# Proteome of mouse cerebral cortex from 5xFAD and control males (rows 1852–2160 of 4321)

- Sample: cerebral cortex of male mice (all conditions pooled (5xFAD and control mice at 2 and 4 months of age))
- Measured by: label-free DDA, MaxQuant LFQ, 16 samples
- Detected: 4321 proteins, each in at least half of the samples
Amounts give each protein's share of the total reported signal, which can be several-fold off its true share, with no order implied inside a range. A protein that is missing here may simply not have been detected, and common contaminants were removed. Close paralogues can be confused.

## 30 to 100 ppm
Abhd16a (Phosphatidylserine lipase ABHD16A); Acaa1a (3-ketoacyl-CoA thiolase A, peroxisomal); Acadm (Medium-chain specific acyl-CoA dehydrogenase, mitochondrial); Acap2 (Arf-GAP with coiled-coil, ANK repeat and PH domain-containing protein 2); Acot11 (Acyl-coenzyme A thioesterase 11); Acp1 (Low molecular weight phosphotyrosine protein phosphatase); Acsl3 (Fatty acid CoA ligase Acsl3); Adcy2 (Adenylate cyclase type 2); Adgrb1 (Adhesion G protein-coupled receptor B1); Adissp (Adipose-secreted signaling protein); Adss1 (Adenylosuccinate synthetase isozyme 1); Ago2 (Protein argonaute-2); Agpat3 (1-acyl-sn-glycerol-3-phosphate acyltransferase gamma); Ahsg (Alpha-2-HS-glycoprotein); Akap12 (A-kinase anchor protein 12); Akt3 (RAC-gamma serine/threonine-protein kinase); Aldh18a1 (Delta-1-pyrroline-5-carboxylate synthase); Aldh4a1 (Delta-1-pyrroline-5-carboxylate dehydrogenase, mitochondrial); Alyref/Alyref2 (THO complex subunit 4); Amer2 (APC membrane recruitment protein 2); Anxa11 (Annexin A11); Apba1 (Amyloid-beta A4 precursor protein-binding family A member 1); Arfip2 (Arfaptin-2); Arhgap21 (Rho GTPase-activating protein 21); Arhgap39 (Rho GTPase-activating protein 39).
Arhgap5 (Rho GTPase-activating protein 5); Arhgef12 (Rho guanine nucleotide exchange factor 12); Armc10 (Armadillo repeat-containing protein 10); Asap2 (Arf-GAP with SH3 domain, ANK repeat and PH domain-containing protein 2); Asns (Asparagine synthetase [glutamine-hydrolyzing]); Atat1 (Alpha-tubulin N-acetyltransferase 1); Atl2 (Atlastin-2); Avl9 (Late secretory pathway protein AVL9 homolog); Bcas3 (BCAS3 microtubule associated cell migration factor); Bcat1 (Branched-chain-amino-acid aminotransferase, cytosolic); Bcr (Breakpoint cluster region protein); Bcs1l (Mitochondrial chaperone BCS1); Begain (Brain-enriched guanylate kinase-associated protein); C2cd4c (C2 calcium-dependent domain-containing protein 4C); Ca1 (Carbonic anhydrase 1); Cacna1a (Voltage-dependent P/Q-type calcium channel subunit alpha-1A); Cadps2 (Calcium-dependent secretion activator 2); Calcoco1 (Calcium-binding and coiled-coil domain-containing protein 1); Camkk1 (Calcium/calmodulin-dependent protein kinase kinase 1); Camsap1 (Calmodulin-regulated spectrin-associated protein 1); Camsap3 (Calmodulin-regulated spectrin-associated protein 3); Capza1 (F-actin-capping protein subunit alpha-1); Ccdc47 (PAT complex subunit CCDC47); Cd82 (CD82 antigen); Cdc42bpa (Serine/threonine-protein kinase MRCK alpha).
Cdv3 (Protein CDV3); Celf1 (CUGBP Elav-like family member 1); Chmp2a (Charged multivesicular body protein 2a); Chp1 (Calcineurin B homologous protein 1); Clpp (ATP-dependent Clp protease proteolytic subunit, mitochondrial); Clvs1 (Clavesin-1); Cnbp (CCHC-type zinc finger nucleic acid binding protein); Col1a2 (Collagen alpha-2(I) chain); Col4a2 (Collagen alpha-2(IV) chain); Copg1 (Coatomer subunit gamma-1); Copg2 (Coatomer subunit gamma-2); Coro2a (Coronin-2A); Cpne1 (Copine-1); Cpt1c (Palmitoyl thioesterase CPT1C); Cryl1 (Lambda-crystallin homolog); Cyb5r1 (NADH-cytochrome b5 reductase 1); Daam1 (Disheveled-associated activator of morphogenesis 1); Dag1 (Dystroglycan 1); Dazap1 (DAZ-associated protein 1); Dcps (m7GpppX diphosphatase); Ddx19a (ATP-dependent RNA helicase DDX19A); Decr1 (2,4-dienoyl-CoA reductase [(3E)-enoyl-CoA-producing], mitochondrial); Dgkh (Diacylglycerol kinase eta); Dhrs4 (Dehydrogenase/reductase SDR family member 4); Dnaja3 (DnaJ homolog subfamily A member 3, mitochondrial).
Dnajb1 (DnaJ homolog subfamily B member 1); Dnajb11 (DnaJ homolog subfamily B member 11); Dnajb6 (DnaJ homolog subfamily B member 6); Dnajc7 (DnaJ homolog subfamily C member 7); Dnajc8 (DnaJ homolog subfamily C member 8); Dock9 (Dedicator of cytokinesis protein 9); Drg2 (Developmentally-regulated GTP-binding protein 2); Ech1 (Delta(3,5)-Delta(2,4)-dienoyl-CoA isomerase, mitochondrial); Eftud2 (116 kDa U5 small nuclear ribonucleoprotein component); Eif3g (Eukaryotic translation initiation factor 3 subunit G); Eif3h (Eukaryotic translation initiation factor 3 subunit H); Eif4g2 (Eukaryotic translation initiation factor 4 gamma 2); Eipr1 (EARP and GARP complex-interacting protein 1); Elp1 (Elongator complex protein 1); Enoph1 (Enolase-phosphatase E1); Entpd2 (Ectonucleoside triphosphate diphosphohydrolase 2); Epn2 (Epsin 2); Ergic1 (Endoplasmic reticulum-Golgi intermediate compartment protein 1); Eri3 (ERI1 exoribonuclease 3); Erlin2 (Erlin-2); Erp29 (Endoplasmic reticulum resident protein 29); Ethe1 (Persulfide dioxygenase ETHE1, mitochondrial); Exoc6b (Exocyst complex component 6B); Exoc7 (Exocyst complex component 7); Faf2 (FAS-associated factor 2).
Fam136a (Protein FAM136A); Fam169a (Soluble lamin-associated protein of 75 kDa); Fam171a2 (Protein FAM171A2); Fam81a (Protein FAM81A); Fbxo2 (F-box only protein 2); Fkbp2 (Peptidyl-prolyl cis-trans isomerase FKBP2); Ftl1 (Ferritin light chain 1); Fxyd6 (FXYD domain-containing ion transport regulator 6); Gabarapl1 (Gamma-aminobutyric acid receptor-associated protein-like 1); Gapvd1 (GTPase-activating protein and VPS9 domain-containing protein 1); Gclc (Glutamate--cysteine ligase catalytic subunit); Gcn1 (Stalled ribosome sensor GCN1); Gde1 (Glycerophosphodiester phosphodiesterase 1); Gdpd1 (Lysophospholipase D GDPD1); Gga3 (ADP-ribosylation factor-binding protein GGA3); Ggct (Gamma-glutamylcyclotransferase); Gipc1 (PDZ domain-containing protein GIPC1); Gldc (Glycine dehydrogenase (decarboxylating), mitochondrial); Gmpr (GMP reductase 1); Gnai3 (Guanine nucleotide-binding protein G(i) subunit alpha-3); Gng4 (Guanine nucleotide-binding protein G(I)/G(S)/G(O) subunit gamma-4); Gorasp2 (Golgi reassembly-stacking protein 2); Gss (Glutathione synthetase); Gstz1 (Maleylacetoacetate isomerase); Guk1 (Guanylate kinase).
H2bu2/H2bc26/H2bc21 (H2B.U histone 2); Habp4 (Intracellular hyaluronan-binding protein 4); Hcfc1 (Host cell factor 1); Hdgfl2 (Hepatoma-derived growth factor-related protein 2); Hectd4 (HECT domain E3 ubiquitin protein ligase 4); Hint3 (Adenosine 5'-monophosphoramidase HINT3); Hmgcl (Hydroxymethylglutaryl-CoA lyase, mitochondrial); Hmgcs1 (Hydroxymethylglutaryl-CoA synthase, cytoplasmic); Hnrnph3 (Heterogeneous nuclear ribonucleoprotein H3); Homer2 (Homer protein homolog 2); Hsd17b8 ((3R)-3-hydroxyacyl-CoA dehydrogenase); Hsdl1 (Inactive hydroxysteroid dehydrogenase-like protein 1); Ide (Insulin-degrading enzyme); Igsf21 (Immunoglobulin superfamily member 21); Impdh2 (Inosine-5'-monophosphate dehydrogenase 2); Inpp1 (Inositol polyphosphate 1-phosphatase); Ipo9 (Importin-9); Irgq (Immunity-related GTPase family Q protein); Itgav (Integrin alpha-V); Itgb1 (Integrin beta-1); Jam3 (Junctional adhesion molecule C); Kifbp (KIF-binding protein); Kpna1 (Importin subunit alpha-5); Lcmt1 (Leucine carboxyl methyltransferase 1); Lin7b (Protein lin-7 homolog B).
Lmtk3 (Serine/threonine-protein kinase LMTK3); Lnpk (Endoplasmic reticulum junction formation protein lunapark); Magi1 (Membrane-associated guanylate kinase, WW and PDZ domain-containing protein 1); Map3k5 (Mitogen-activated protein kinase kinase kinase 5); Map6d1 (MAP6 domain-containing protein 1); Mecr (Enoyl-[acyl-carrier-protein] reductase, mitochondrial); Micu1 (Calcium uptake protein 1, mitochondrial); Mob4 (MOB-like protein phocein); Mpp1 (55 kDa erythrocyte membrane protein); Mrpl12 (Large ribosomal subunit protein bL12m); Mtatp8 (ATP synthase F(0) complex subunit 8); Mtmr1 (Phosphatidylinositol-3-phosphate phosphatase MTMR1); Mtnd4 (NADH-ubiquinone oxidoreductase chain 4); Mtx1 (Metaxin-1); Mug1 (Murinoglobulin-1); Naa15 (N-alpha-acetyltransferase 15, NatA auxiliary subunit); Nadk2 (NAD kinase 2, mitochondrial); Nagk (N-acetyl-D-glucosamine kinase); Nap1l1 (Nucleosome assembly protein 1-like 1); Necab1 (N-terminal EF-hand calcium-binding protein 1); Nedd4 (E3 ubiquitin-protein ligase NEDD4); Neo1 (Neogenin); Nherf2 (Na(+)/H(+) exchange regulatory cofactor NHE-RF2); Nid1 (Nidogen-1); Nisch (Nischarin).
Nit1 (Deaminated glutathione amidase); Nln (Neurolysin, mitochondrial); Nomo1 (BOS complex subunit NOMO1); Nop56 (Nucleolar protein 56); Nop58 (Nucleolar protein 58); Nudcd3 (NudC domain-containing protein 3); Nwd2 (NACHT and WD repeat domain-containing protein 2); Ocrl (Inositol polyphosphate 5-phosphatase OCRL); Pak2 (Serine/threonine-protein kinase PAK 2); Parp1 (Poly [ADP-ribose] polymerase 1); Pcdh10 (OL-protocadherin isoform); Pcyox1l (Prenylcysteine oxidase 1-like); Pdcd6 (Programmed cell death protein 6); Pdp1 ([Pyruvate dehydrogenase [acetyl-transferring]]-phosphatase 1, mitochondrial); Pfas (Phosphoribosylformylglycinamidine synthase); Pfdn1 (Prefoldin subunit 1); Pfdn2 (Prefoldin subunit 2); Phka1 (Phosphorylase b kinase regulatory subunit alpha, skeletal muscle isoform); Pithd1 (PITH domain-containing protein 1); Pitrm1 (Presequence protease, mitochondrial); Plcb4 (Phosphoinositide phospholipase C); Plch2 (1-phosphatidylinositol 4,5-bisphosphate phosphodiesterase eta-2); Pmm1 (Phosphomannomutase 1); Pmpca (Mitochondrial-processing peptidase subunit alpha); Ppp1cc (Serine/threonine-protein phosphatase PP1-gamma catalytic subunit).
Ppp1r1b (Protein phosphatase 1 regulatory subunit 1B); Ppp1r2 (Protein phosphatase inhibitor 2); Ppp2r5a (Serine/threonine-protein phosphatase 2A 56 kDa regulatory subunit alpha isoform); Ppp6c (Serine/threonine-protein phosphatase 6 catalytic subunit); Ppp6r3 (Serine/threonine-protein phosphatase 6 regulatory subunit 3); Ppt1 (Palmitoyl-protein thioesterase 1); Prex1 (Phosphatidylinositol 3,4,5-trisphosphate-dependent Rac exchanger 1 protein); Prickle2 (Prickle-like protein 2); Prkcd (Protein kinase C delta type); Prmt8 (Protein arginine N-methyltransferase 8); Prrc2c (Protein PRRC2C); Prrt3 (Proline-rich transmembrane protein 3); Prune1 (Exopolyphosphatase PRUNE1); Psmd9 (26S proteasome non-ATPase regulatory subunit 9); Psph (Phosphoserine phosphatase); Ptn (Pleiotrophin); Ptpn9 (Tyrosine-protein phosphatase non-receptor type 9); Puf60 (Poly(U)-binding-splicing factor PUF60); Pycr2 (Pyrroline-5-carboxylate reductase 2); Rab12 (Ras-related protein Rab-12); Rab8a (Ras-related protein Rab-8A); Rab8b (Ras-related protein Rab-8B); Rabl6 (Rab-like protein 6); Raly (RNA-binding protein Raly); Raph1 (Ras association (RalGDS/AF-6) and pleckstrin homology domains 1).
Rbbp4 (Histone-binding protein RBBP4); Rdh14 (Retinol dehydrogenase 14); Rftn2 (Raftlin-2); Rgs14 (Regulator of G-protein signaling 14); Rmdn3 (Regulator of microtubule dynamics protein 3); Rnf14 (E3 ubiquitin-protein ligase RNF14); Rnmt (mRNA cap guanine-N(7) methyltransferase); Rps15 (Small ribosomal subunit protein uS19); Rps24 (Small ribosomal subunit protein eS24); Rptor (Regulatory-associated protein of mTOR); Rraga (Ras-related GTP-binding protein A); Rragc (Ras-related GTP-binding protein C); Ruvbl2 (RuvB-like 2); Sarnp (SAP domain-containing ribonucleoprotein); Scn1b (Sodium channel regulatory subunit beta-1); Scyl2 (SCY1-like protein 2); Sec13 (Protein SEC13 homolog); Sec23ip (SEC23-interacting protein); Selenbp1/Selenbp2 (Methanethiol oxidase); Sez6l2 (Seizure 6-like protein 2); Sf1 (Splicing factor 1); Sf3b2 (Splicing factor 3B subunit 2); Slc25a18 (Mitochondrial glutamate carrier 2); Slc39a10 (Zinc transporter ZIP10); Slc7a14 (Solute carrier family 7 member 14).
Slc7a5 (Large neutral amino acids transporter small subunit 1); Smpd3 (Sphingomyelin phosphodiesterase 3); Sms (Spermine synthase); Snrpa (U1 small nuclear ribonucleoprotein A); Snrpb/Snrpn (Small nuclear ribonucleoprotein-associated protein B); Spag9 (C-Jun-amino-terminal kinase-interacting protein 4); Specc1 (Cytospin-B); Srm (Spermidine synthase); Srrm2 (Serine/arginine repetitive matrix protein 2); Srrt (Serrate RNA effector molecule homolog); Stmn3 (Stathmin-3); Stoml2 (Stomatin-like protein 2, mitochondrial); Synm (Synemin); Synrg (Synergin gamma); Tbc1d10b (TBC1 domain family member 10B); Tbca (Tubulin-specific chaperone A); Tenm2 (Teneurin-2); Tfam (Transcription factor A, mitochondrial); Tfrc (Transferrin receptor protein 1); Timm29 (Mitochondrial import inner membrane translocase subunit Tim29); Timm8a1 (Mitochondrial import inner membrane translocase subunit Tim8 A); Tiprl (TIP41-like protein); Tjp2 (Tight junction protein 2); Tm9sf2 (Transmembrane 9 superfamily member 2); Tmem11 (Transmembrane protein 11, mitochondrial).
Tmpo (Lamina-associated polypeptide 2, isoforms beta/delta/epsilon/gamma); Tmx3 (Protein disulfide-isomerase TMX3); Tom1 (Target of Myb1 membrane trafficking protein); Tomm34 (Mitochondrial import receptor subunit TOM34); Tomm40l (Mitochondrial import receptor subunit TOM40B); Top2b (DNA topoisomerase 2-beta); Tpm4 (Tropomyosin alpha-4 chain); Tpp1 (Tripeptidyl-peptidase 1); Trappc3 (Trafficking protein particle complex subunit 3); Trim32 (E3 ubiquitin-protein ligase TRIM32); Trnt1 (CCA tRNA nucleotidyltransferase 1, mitochondrial); Tsg101 (Tumor susceptibility gene 101 protein); Ttyh3 (Protein tweety homolog 3); Txn2 (Thioredoxin, mitochondrial); Txnrd2 (Thioredoxin reductase 2, mitochondrial); U2af2 (Splicing factor U2AF 65 kDa subunit); Uba3 (NEDD8-activating enzyme E1 catalytic subunit); Uba5 (Ubiquitin-like modifier-activating enzyme 5); Ufd1 (Ubiquitin recognition factor in ER-associated degradation protein 1); Usp15 (Ubiquitin carboxyl-terminal hydrolase 15); Vamp1 (Vesicle-associated membrane protein 1); Vbp1 (Prefoldin subunit 3); Vps11 (Vacuolar protein sorting-associated protein 11 homolog); Vps26a (Vacuolar protein sorting-associated protein 26A); Vps4a (Vacuolar protein sorting-associated protein 4A).
Vps50 (Syndetin); Vwa8 (von Willebrand factor A domain-containing protein 8); Wasf3 (Actin-binding protein WASF3); Wdfy3 (WD repeat and FYVE domain-containing protein 3); Wdr44 (WD repeat-containing protein 44); Wipf2 (WAS/WASL-interacting protein family member 2); Wipf3 (WAS/WASL-interacting protein family member 3); Wnk2 (Serine/threonine-protein kinase WNK2); Ythdf3 (YTH domain-containing family protein 3).